RHTO_05148 Phosphatidylglycerol/phosphatidylinositol transfer protein, Npc2p, Rhodotorula toruloides

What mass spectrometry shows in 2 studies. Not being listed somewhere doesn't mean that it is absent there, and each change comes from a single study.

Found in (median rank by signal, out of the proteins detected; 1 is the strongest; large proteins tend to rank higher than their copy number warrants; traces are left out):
* cultured cells [#1500 of 2800 (1 study)]

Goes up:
* 120 h stationary phase vs 48 h exponential phase, in Rhodotorula toruloides cells grown on xylose in batch bioreactors: 1.9x (n=3)
* 168 h late stationary phase vs 48 h exponential phase, in Rhodotorula toruloides cells grown on xylose in batch bioreactors: 1.7x (n=3)
* adapted strain with 20 mmol/L H2O2 (171 h) vs parental strain without H2O2 (168 h), both in late stationary phase, in Rhodotorula toruloides cells grown on xylose in batch bioreactors: 2.5x (n=3)